# TRIR – Telomerase RNA component interacting RNase, Equus caballus [F6T6R0]

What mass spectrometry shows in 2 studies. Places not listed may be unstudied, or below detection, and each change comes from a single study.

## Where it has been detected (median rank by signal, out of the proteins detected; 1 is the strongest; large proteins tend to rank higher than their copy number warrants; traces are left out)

articular cartilage: no. 1800 of 3000 (1 study)
superficial digital flexor tendon: no. 2200 of 4600 (1 study)
deep digital flexor tendon: no. 2500 of 3900 (1 study)